## VIT_02s0025g02780 60S acidic ribosomal protein P1, Vitis vinifera [D7TVT2]

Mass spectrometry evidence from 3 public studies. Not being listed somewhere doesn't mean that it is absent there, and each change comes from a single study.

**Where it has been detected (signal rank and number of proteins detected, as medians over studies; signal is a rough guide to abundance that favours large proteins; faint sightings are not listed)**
- berry mesocarp  #230 of 1400 (1 study)
- leaf petiole  #410 of 3900 (1 study)
- leaf petiole (Vitis vinifera with Grapevine red blotch virus)  #440 of 4000 (1 study)
- berry skin (Vitis vinifera with Vitis berlandieri with Vitis riparia)  #380 of 1000 (1 study)
- leaf  #830 of 2900 (1 study)
- young leaf  #870 of 2400 (1 study)
- young leaf (Vitis vinifera with Grapevine red blotch virus)  #880 of 2400 (1 study)
- leaf (Vitis vinifera with Grapevine red blotch virus)  #1100 of 3000 (1 study)

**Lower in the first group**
- post-veraison vs pre-veraison — berry mesocarp of Niagara Rosada grapevine — 2.5× (n=3)